# MSMO1 (Methylsterol monooxygenase 1), Sus scrofa

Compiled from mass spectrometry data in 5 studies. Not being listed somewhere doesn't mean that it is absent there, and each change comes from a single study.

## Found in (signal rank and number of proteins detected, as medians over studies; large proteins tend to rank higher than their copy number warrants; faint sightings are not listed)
- liver	rank 840 of 1500 (1 study)
- anterior pituitary cells	rank 2000 of 6400 (1 study)
- pancreatic ductal organoids	rank 2400 of 8300 (1 study)
- liver	rank 1900 of 3700 (2 studies, 1200 to 2600)